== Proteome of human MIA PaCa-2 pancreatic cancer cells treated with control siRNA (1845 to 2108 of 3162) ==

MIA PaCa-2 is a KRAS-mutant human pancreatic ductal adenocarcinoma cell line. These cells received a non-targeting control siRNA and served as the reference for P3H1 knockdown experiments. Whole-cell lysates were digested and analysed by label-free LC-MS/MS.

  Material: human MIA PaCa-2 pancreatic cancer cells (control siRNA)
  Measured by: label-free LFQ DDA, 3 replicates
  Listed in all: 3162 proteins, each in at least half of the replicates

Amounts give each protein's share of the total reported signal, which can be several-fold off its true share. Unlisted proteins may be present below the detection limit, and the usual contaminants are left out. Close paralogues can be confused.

PGRMC2 (Membrane-associated progesterone receptor component 2) [O15173]: 36 ppm; WDR82 (WD repeat-containing protein 82) [Q6UXN9]: 36 ppm; ZC3HAV1L (Zinc finger CCCH-type antiviral protein 1-like) [Q96H79]: 36 ppm; ACYP1 (Acylphosphatase-1) [P07311]: 36 ppm; EIF2B4 (Translation initiation factor eIF2B subunit delta) [Q9UI10]: 36 ppm; FLOT1 (Flotillin-1) [O75955]: 36 ppm; RAVER1 (Ribonucleoprotein PTB-binding 1) [Q8IY67]: 36 ppm; NDRG3 (Protein NDRG3) [Q9UGV2]: 36 ppm; POLR2C (DNA-directed RNA polymerase II subunit RPB3) [P19387]: 36 ppm; RBM12 (RNA-binding protein 12) [Q9NTZ6]: 36 ppm; PLBD1 (Phospholipase B-like 1) [Q6P4A8]: 36 ppm; RFC2 (Replication factor C subunit 2) [P35250]: 36 ppm; PATL1 (Protein PAT1 homolog 1) [Q86TB9]: 36 ppm; HADH (Hydroxyacyl-coenzyme A dehydrogenase, mitochondrial) [Q16836]: 36 ppm; ADGRE5 (Adhesion G protein-coupled receptor E5) [P48960]: 36 ppm; DPM1 (Dolichol-phosphate mannosyltransferase subunit 1) [O60762]: 36 ppm.
CFDP1 (Craniofacial development protein 1) [Q9UEE9]: 36 ppm; WDR46 (WD repeat-containing protein 46) [O15213]: 35 ppm; UBA6 (Ubiquitin-like modifier-activating enzyme 6) [A0AVT1]: 35 ppm; RUFY1 (RUN and FYVE domain-containing protein 1) [Q96T51]: 35 ppm; EXOSC8 (Exosome complex component RRP43) [Q96B26]: 35 ppm; ESYT2 (Extended synaptotagmin-2) [A0FGR8]: 35 ppm; STX7 (Syntaxin-7) [O15400]: 35 ppm; MTX1 (Metaxin-1) [Q13505]: 35 ppm; YRDC (Threonylcarbamoyl-AMP synthase) [Q86U90]: 35 ppm; RBM26 (RNA-binding protein 26) [Q5T8P6]: 35 ppm; PIN4 (Peptidyl-prolyl cis-trans isomerase NIMA-interacting 4) [Q9Y237]: 35 ppm; SRSF4 (Serine/arginine-rich splicing factor 4) [Q08170]: 35 ppm; EXOSC10 (Exosome complex component 10) [Q01780]: 35 ppm; WDR70 (WD repeat-containing protein 70) [Q9NW82]: 35 ppm; DOHH (Deoxyhypusine hydroxylase) [Q9BU89]: 35 ppm; NOB1 (RNA-binding protein NOB1) [Q9ULX3]: 35 ppm.
MYCBP (c-Myc-binding protein) [Q99417]: 35 ppm; LANCL1 (Glutathione S-transferase LANCL1) [O43813]: 35 ppm; SYNGR2 (Synaptogyrin-2) [O43760]: 34 ppm; MRPL24 (Large ribosomal subunit protein uL24m) [Q96A35]: 34 ppm; SCAMP4 (Secretory carrier-associated membrane protein 4) [Q969E2]: 34 ppm; MBD3 (Methyl-CpG-binding domain protein 3) [O95983]: 34 ppm; PPP1R2/PPP1R2B (Protein phosphatase inhibitor 2) [P41236]: 34 ppm; PGM3 (Phosphoacetylglucosamine mutase) [O95394]: 34 ppm; HGS (Hepatocyte growth factor-regulated tyrosine kinase substrate) [O14964]: 34 ppm; ZC3HAV1 (Zinc finger CCCH-type antiviral protein 1) [Q7Z2W4]: 34 ppm; CSTF1 (Cleavage stimulation factor subunit 1) [Q05048]: 34 ppm; SMCHD1 (Structural maintenance of chromosomes flexible hinge domain-containing protein 1) [A6NHR9]: 34 ppm; UBL5 (Ubiquitin-like protein 5) [Q9BZL1]: 34 ppm; BIN1 (Myc box-dependent-interacting protein 1) [O00499]: 34 ppm; ANLN (Anillin) [Q9NQW6]: 34 ppm; AAMP (Angio-associated migratory cell protein) [Q13685]: 34 ppm.
SRP19 (Signal recognition particle 19 kDa protein) [P09132]: 34 ppm; EPB41L2 (Band 4.1-like protein 2) [O43491]: 34 ppm; TMEM97 (Sigma intracellular receptor 2) [Q5BJF2]: 34 ppm; GINS2 (DNA replication complex GINS protein PSF2) [Q9Y248]: 34 ppm; IMP4 (U3 small nucleolar ribonucleoprotein protein IMP4) [Q96G21]: 34 ppm; NOSIP (Nitric oxide synthase-interacting protein) [Q9Y314]: 34 ppm; EPS15L1 (Epidermal growth factor receptor substrate 15-like 1) [Q9UBC2]: 34 ppm; SACM1L (Phosphatidylinositol-3-phosphatase SAC1) [Q9NTJ5]: 34 ppm; RRP7A (Ribosomal RNA-processing protein 7 homolog A) [Q9Y3A4]: 34 ppm; POLR1E (DNA-directed RNA polymerase I subunit RPA49) [Q9GZS1]: 34 ppm; SPATS2L (SPATS2-like protein) [Q9NUQ6]: 33 ppm; PPIE (Peptidyl-prolyl cis-trans isomerase E) [Q9UNP9]: 33 ppm; ERAL1 (GTPase Era, mitochondrial) [O75616]: 33 ppm; MRPL19 (Large ribosomal subunit protein bL19m) [P49406]: 33 ppm; DNAJC13 (DnaJ homolog subfamily C member 13) [O75165]: 33 ppm; PSME3IP1 (PSME3-interacting protein) [Q9GZU8]: 33 ppm.
DERA (Deoxyribose-phosphate aldolase) [Q9Y315]: 33 ppm; ATP1B1 (Sodium/potassium-transporting ATPase subunit beta-1) [P05026]: 33 ppm; DUSP3 (Dual specificity protein phosphatase 3) [P51452]: 33 ppm; RAB11FIP1 (Rab11 family-interacting protein 1) [Q6WKZ4]: 33 ppm; SLCO4A1 (Solute carrier organic anion transporter family member 4A1) [Q96BD0]: 33 ppm; TRMT5 (tRNA (guanine(37)-N(1))-methyltransferase) [Q32P41]: 33 ppm; POLR1D (DNA-directed RNA polymerases I and III subunit RPAC2) [P0DPB6]: 33 ppm; MRPL15 (Large ribosomal subunit protein uL15m) [Q9P015]: 33 ppm; RFC3 (Replication factor C subunit 3) [P40938]: 33 ppm; NDUFB9 (NADH dehydrogenase [ubiquinone] 1 beta subcomplex subunit 9) [Q9Y6M9]: 33 ppm; TRIM25 (E3 ubiquitin/ISG15 ligase TRIM25) [Q14258]: 33 ppm; SEC31A (Protein transport protein Sec31A) [O94979]: 33 ppm; NOP14 (Nucleolar protein 14) [P78316]: 33 ppm; ERLIN2 (Erlin-2) [O94905]: 33 ppm; HSPA14 (Heat shock 70 kDa protein 14) [Q0VDF9]: 33 ppm; PWP1 (Periodic tryptophan protein 1 homolog) [Q13610]: 33 ppm.
RFC4 (Replication factor C subunit 4) [P35249]: 33 ppm; TRAPPC4 (Trafficking protein particle complex subunit 4) [Q9Y296]: 33 ppm; PSAP (Prosaposin) [P07602]: 33 ppm; ZNRD2 (Protein ZNRD2) [O60232]: 33 ppm; INF2 (Inverted formin-2) [Q27J81]: 33 ppm; L2HGDH (L-2-hydroxyglutarate dehydrogenase, mitochondrial) [Q9H9P8]: 33 ppm; RPRD1B (Regulation of nuclear pre-mRNA domain-containing protein 1B) [Q9NQG5]: 33 ppm; SNAP23 (Synaptosomal-associated protein 23) [O00161]: 32 ppm; RBM10 (RNA-binding protein 10) [P98175]: 32 ppm; DNPH1 (5-hydroxymethyl-dUMP N-hydrolase) [O43598]: 32 ppm; MPC2 (Mitochondrial pyruvate carrier 2) [O95563]: 32 ppm; GPKOW (G-patch domain and KOW motifs-containing protein) [Q92917]: 32 ppm; RRP1B (Ribosomal RNA processing protein 1 homolog B) [Q14684]: 32 ppm; SDHC (Succinate dehydrogenase cytochrome b560 subunit, mitochondrial) [Q99643]: 32 ppm; AP3M1 (AP-3 complex subunit mu-1) [Q9Y2T2]: 32 ppm; HMCES (Abasic site processing protein HMCES) [Q96FZ2]: 32 ppm.
MAVS (Mitochondrial antiviral-signaling protein) [Q7Z434]: 32 ppm; BAX (Apoptosis regulator BAX) [Q07812]: 32 ppm; ATP6V1D (V-type proton ATPase subunit D) [Q9Y5K8]: 32 ppm; CHMP2A (Charged multivesicular body protein 2a) [O43633]: 32 ppm; DNPEP (Aspartyl aminopeptidase) [Q9ULA0]: 32 ppm; ALG2 (Alpha-1,3/1,6-mannosyltransferase ALG2) [Q9H553]: 32 ppm; GLMN (Glomulin) [Q92990]: 32 ppm; NUCB2 (Nucleobindin-2) [P80303]: 32 ppm; CISD1 (CDGSH iron-sulfur domain-containing protein 1) [Q9NZ45]: 32 ppm; SEC24C (Protein transport protein Sec24C) [P53992]: 32 ppm; EXOSC1 (Exosome complex component CSL4) [Q9Y3B2]: 32 ppm; RHOG (Rho-related GTP-binding protein RhoG) [P84095]: 32 ppm; CD151 (Tetraspanin) [E9PRJ3]: 32 ppm; FMNL2 (Formin-like protein 2) [Q96PY5]: 32 ppm; PPIL4 (Peptidyl-prolyl cis-trans isomerase-like 4) [Q8WUA2]: 31 ppm; MMGT1 (ER membrane protein complex subunit 5) [Q8N4V1]: 31 ppm.
BAG3 (BAG family molecular chaperone regulator 3) [O95817]: 31 ppm; PDIA5 (Protein disulfide-isomerase A5) [Q14554]: 31 ppm; ROMO1 (Reactive oxygen species modulator 1) [P60602]: 31 ppm; LEO1 (RNA polymerase-associated protein LEO1) [Q8WVC0]: 31 ppm; CTSB (Cathepsin B) [P07858]: 31 ppm; GYS1 (Glycogen [starch] synthase, muscle) [P13807]: 31 ppm; NDUFS8 (NADH dehydrogenase [ubiquinone] iron-sulfur protein 8, mitochondrial) [O00217]: 31 ppm; CDK11B/CDK11A (Cyclin-dependent kinase 11B) [P21127]: 31 ppm; CIP2A (Protein CIP2A) [Q8TCG1]: 31 ppm; TIA1 (Cytotoxic granule associated RNA binding protein TIA1) [P31483]: 31 ppm; NOL10 (Nucleolar protein 10) [Q9BSC4]: 31 ppm; ADAM10 (Disintegrin and metalloproteinase domain-containing protein 10) [O14672]: 31 ppm; TPD52 (Tumor protein D52) [P55327]: 31 ppm; XRCC1 (DNA repair protein XRCC1) [P18887]: 31 ppm; NUP54 (Nucleoporin p54) [Q7Z3B4]: 31 ppm; MRPS22 (Small ribosomal subunit protein mS22) [P82650]: 31 ppm.
TPMT (Thiopurine S-methyltransferase) [P51580]: 31 ppm; DDX24 (ATP-dependent RNA helicase DDX24) [Q9GZR7]: 31 ppm; YME1L1 (ATP-dependent zinc metalloprotease YME1L1) [Q96TA2]: 31 ppm; FLYWCH2 (FLYWCH family member 2) [Q96CP2]: 31 ppm; ARMCX3 (Armadillo repeat-containing X-linked protein 3) [Q9UH62]: 31 ppm; ANKFY1 (Rabankyrin-5) [Q9P2R3]: 31 ppm; NOL7 (U3 small nucleolar RNA-associated protein NOL7) [Q9UMY1]: 31 ppm; TOR1AIP2 (Torsin-1A-interacting protein 2) [Q8NFQ8]: 31 ppm; LARP4B (La-related protein 4B) [Q92615]: 31 ppm; AK4 (Adenylate kinase 4, mitochondrial) [P27144]: 30 ppm; CZIB (CXXC motif containing zinc binding protein) [Q9NWV4]: 30 ppm; BRD4 (Bromodomain-containing protein 4) [O60885]: 30 ppm; STRN3 (Striatin-3) [Q13033]: 30 ppm; CDC73 (Parafibromin) [Q6P1J9]: 30 ppm; UQCRQ (Cytochrome b-c1 complex subunit 8) [O14949]: 30 ppm; RNF40 (E3 ubiquitin-protein ligase BRE1B) [O75150]: 30 ppm.
NFKB2 (Nuclear factor NF-kappa-B p100 subunit) [Q00653]: 30 ppm; DCTN5 (Dynactin subunit 5) [Q9BTE1]: 30 ppm; RIPK1 (Receptor-interacting serine/threonine-protein kinase 1) [Q13546]: 30 ppm; FIP1L1 (Pre-mRNA 3'-end-processing factor FIP1) [Q6UN15]: 30 ppm; ATP6V1F (V-type proton ATPase subunit F) [Q16864]: 30 ppm; LRWD1 (Leucine-rich repeat and WD repeat-containing protein 1) [Q9UFC0]: 30 ppm; CHMP4A (Charged multivesicular body protein 4a) [Q9BY43]: 30 ppm; ATP5ME (ATP synthase F(0) complex subunit e, mitochondrial) [P56385]: 30 ppm; GET4 (Golgi to ER traffic protein 4 homolog) [Q7L5D6]: 30 ppm; MTDH (Protein LYRIC) [Q86UE4]: 30 ppm; NDUFAF3 (NADH dehydrogenase [ubiquinone] 1 alpha subcomplex assembly factor 3) [Q9BU61]: 30 ppm; TP53I3 (Quinone oxidoreductase PIG3) [Q53FA7]: 30 ppm; SART3 (Spliceosome associated factor 3, U4/U6 recycling protein) [Q15020]: 30 ppm; TPP2 (Tripeptidyl-peptidase 2) [P29144]: 30 ppm; CIAO1 (Probable cytosolic iron-sulfur protein assembly protein CIAO1) [O76071]: 30 ppm; KLC2 (Kinesin light chain 2) [Q9H0B6]: 30 ppm.
COA6 (Cytochrome c oxidase assembly factor 6 homolog) [Q5JTJ3]: 30 ppm; ATL3 (Atlastin-3) [Q6DD88]: 30 ppm; PRPF6 (Pre-mRNA-processing factor 6) [O94906]: 30 ppm; DCPS (m7GpppX diphosphatase) [Q96C86]: 30 ppm; MRRF (Ribosome-recycling factor, mitochondrial) [Q96E11]: 30 ppm; CKS2 (Cyclin-dependent kinases regulatory subunit 2) [P33552]: 30 ppm; P4HA2 (Prolyl 4-hydroxylase subunit alpha-2) [O15460]: 30 ppm; IRGQ (Immunity-related GTPase family Q protein) [Q8WZA9]: 30 ppm; STXBP3 (Syntaxin-binding protein 3) [O00186]: 30 ppm; NCAPG (Condensin complex subunit 3) [Q9BPX3]: 29 ppm; PDHX (Pyruvate dehydrogenase protein X component, mitochondrial) [O00330]: 29 ppm; CTNNA1 (Catenin alpha-1) [P35221]: 29 ppm; GOLIM4 (Golgi integral membrane protein 4) [O00461]: 29 ppm; PELO (Protein pelota homolog) [Q9BRX2]: 29 ppm; EIF1AD (Probable RNA-binding protein EIF1AD) [Q8N9N8]: 29 ppm; UTP6 (U3 small nucleolar RNA-associated protein 6 homolog) [Q9NYH9]: 29 ppm.
GIGYF2 (GRB10-interacting GYF protein 2) [Q6Y7W6]: 29 ppm; MRPS2 (Small ribosomal subunit protein uS2m) [Q9Y399]: 29 ppm; F2R (Proteinase-activated receptor 1) [P25116]: 29 ppm; LOXL2 (Lysyl oxidase homolog 2) [Q9Y4K0]: 29 ppm; ACBD3 (Golgi resident protein GCP60) [Q9H3P7]: 29 ppm; POLR2B (DNA-directed RNA polymerase II subunit RPB2) [P30876]: 29 ppm; MTX2 (Metaxin-2) [O75431]: 29 ppm; DDX42 (ATP-dependent RNA helicase DDX42) [Q86XP3]: 29 ppm; ACACA (Acetyl-CoA carboxylase 1) [Q13085]: 29 ppm; AGTRAP (Type-1 angiotensin II receptor-associated protein) [Q6RW13]: 29 ppm; MRPL45 (Large ribosomal subunit protein mL45) [Q9BRJ2]: 29 ppm; NOL9 (Polynucleotide 5'-hydroxyl-kinase NOL9) [Q5SY16]: 29 ppm; RTF2 (Replication termination factor 2) [Q9BY42]: 29 ppm; GTF2F2 (General transcription factor IIF subunit 2) [P13984]: 29 ppm; LIN7C (Protein lin-7 homolog C) [Q9NUP9]: 29 ppm; DIABLO (Diablo IAP-binding mitochondrial protein) [Q9NR28]: 29 ppm.
NDUFA10 (NADH dehydrogenase [ubiquinone] 1 alpha subcomplex subunit 10, mitochondrial) [O95299]: 29 ppm; TBCC (Tubulin-specific chaperone C) [Q15814]: 29 ppm; MRPS30 (Large ribosomal subunit protein mL65) [Q9NP92]: 29 ppm; CAT (Catalase) [P04040]: 29 ppm; DDX20 (Probable ATP-dependent RNA helicase DDX20) [Q9UHI6]: 29 ppm; RSL24D1 (Probable ribosome biogenesis protein RLP24) [Q9UHA3]: 29 ppm; PGM2 (Phosphopentomutase) [Q96G03]: 29 ppm; PPP2R5E (Serine/threonine-protein phosphatase 2A 56 kDa regulatory subunit epsilon isoform) [Q16537]: 29 ppm; MRPL57 (Large ribosomal subunit protein mL63) [Q9BQC6]: 28 ppm; DCTN1 (Dynactin subunit 1) [Q14203]: 28 ppm; SAMHD1 (Deoxynucleoside triphosphate triphosphohydrolase SAMHD1) [Q9Y3Z3]: 28 ppm; STK4 (Serine/threonine-protein kinase 4) [Q13043]: 28 ppm; CHD1 (Chromodomain-helicase-DNA-binding protein 1) [O14646]: 28 ppm; LSS (Lanosterol synthase) [P48449]: 28 ppm; NRAS (GTPase NRas) [P01111]: 28 ppm; FOXK1 (Forkhead box protein K1) [P85037]: 28 ppm.
QKI (KH domain-containing RNA-binding protein QKI) [Q96PU8]: 28 ppm; VKORC1L1 (Vitamin K epoxide reductase complex subunit 1-like protein 1) [Q8N0U8]: 28 ppm; KPNA1 (Importin subunit alpha-5) [P52294]: 28 ppm; UTP20 (Small subunit processome component 20 homolog) [O75691]: 28 ppm; GEMIN4 (Gem-associated protein 4) [P57678]: 28 ppm; DEF6 (Differentially expressed in FDCP 6 homolog) [Q9H4E7]: 28 ppm; RRBP1 (Ribosome-binding protein 1) [Q9P2E9]: 28 ppm; ARHGAP35 (Rho GTPase-activating protein 35) [Q9NRY4]: 28 ppm; WBP2 (WW domain-binding protein 2) [Q969T9]: 28 ppm; PPP4R3A (Serine/threonine-protein phosphatase 4 regulatory subunit 3A) [Q6IN85]: 28 ppm; FSCN1 (Fascin) [Q16658]: 28 ppm; PURA (Transcriptional activator protein Pur-alpha) [Q00577]: 28 ppm; MRPS7 (Small ribosomal subunit protein uS7m) [Q9Y2R9]: 28 ppm; CTBP1 (C-terminal-binding protein 1) [Q13363]: 28 ppm; POLR2A (DNA-directed RNA polymerase II subunit RPB1) [P24928]: 28 ppm; NLN (Neurolysin, mitochondrial) [Q9BYT8]: 28 ppm.
DYNLT1 (Dynein light chain Tctex-type 1) [P63172]: 28 ppm; UGDH (UDP-glucose 6-dehydrogenase) [O60701]: 28 ppm; NTPCR (Cancer-related nucleoside-triphosphatase) [Q9BSD7]: 28 ppm; GALK1 (Galactokinase) [P51570]: 28 ppm; NOC4L (Nucleolar complex protein 4 homolog) [Q9BVI4]: 28 ppm; SIGMAR1 (Sigma non-opioid intracellular receptor 1) [Q99720]: 28 ppm; MRPL43 (Large ribosomal subunit protein mL43) [Q8N983]: 28 ppm; TRIP6 (Thyroid receptor-interacting protein 6) [Q15654]: 28 ppm; SUPV3L1 (ATP-dependent RNA helicase SUPV3L1, mitochondrial) [Q8IYB8]: 28 ppm; PAK1IP1 (p21-activated protein kinase-interacting protein 1) [Q9NWT1]: 28 ppm; DCAF8 (DDB1- and CUL4-associated factor 8) [Q5TAQ9]: 28 ppm; DENR (Density-regulated protein) [O43583]: 27 ppm; RNF114 (E3 ubiquitin-protein ligase RNF114) [Q9Y508]: 27 ppm; YY1/YY2 (Transcriptional repressor protein YY1) [P25490]: 27 ppm; CD2BP2 (CD2 antigen cytoplasmic tail-binding protein 2) [O95400]: 27 ppm; IGBP1 (Immunoglobulin-binding protein 1) [P78318]: 27 ppm.
VMP1 (Vacuole membrane protein 1) [Q96GC9]: 27 ppm; APIP (Methylthioribulose-1-phosphate dehydratase) [Q96GX9]: 27 ppm; LSM14A (Protein LSM14 homolog A) [Q8ND56]: 27 ppm; PRPF38B (Pre-mRNA-splicing factor 38B) [Q5VTL8]: 27 ppm; HERC4 (Probable E3 ubiquitin-protein ligase HERC4) [Q5GLZ8]: 27 ppm; MRPL9 (Large ribosomal subunit protein bL9m) [Q9BYD2]: 27 ppm; SPOUT1 (28S rRNA (uridine-N(3))-methyltransferase) [Q5T280]: 27 ppm; NIPSNAP3A (Protein NipSnap homolog 3A) [Q9UFN0]: 27 ppm; RNF181 (E3 ubiquitin-protein ligase RNF181) [Q9P0P0]: 27 ppm; DTD1 (D-aminoacyl-tRNA deacylase 1) [Q8TEA8]: 27 ppm; RPIA (Ribose-5-phosphate isomerase) [P49247]: 27 ppm; WBP11 (WW domain-binding protein 11) [Q9Y2W2]: 27 ppm; SMAP1 (Stromal membrane-associated protein 1) [Q8IYB5]: 27 ppm; HEXIM1 (Protein HEXIM1) [O94992]: 27 ppm; DNAJC3 (DnaJ homolog subfamily C member 3) [Q13217]: 27 ppm; TTN (Titin) [Q8WZ42]: 27 ppm.
TM9SF2 (Transmembrane 9 superfamily member 2) [Q99805]: 27 ppm; SMARCC2 (SWI/SNF complex subunit SMARCC2) [Q8TAQ2]: 27 ppm; SNX1 (Sorting nexin-1) [Q13596]: 27 ppm; CLPX (ATP-dependent clpX-like chaperone, mitochondrial) [O76031]: 27 ppm; HTRA2 (Serine protease HTRA2, mitochondrial) [O43464]: 26 ppm; CENPV (Centromere protein V) [Q7Z7K6]: 26 ppm; ITPR3 (Inositol 1,4,5-trisphosphate-gated calcium channel ITPR3) [Q14573]: 26 ppm; AKAP8L (A-kinase anchor protein 8-like) [Q9ULX6]: 26 ppm.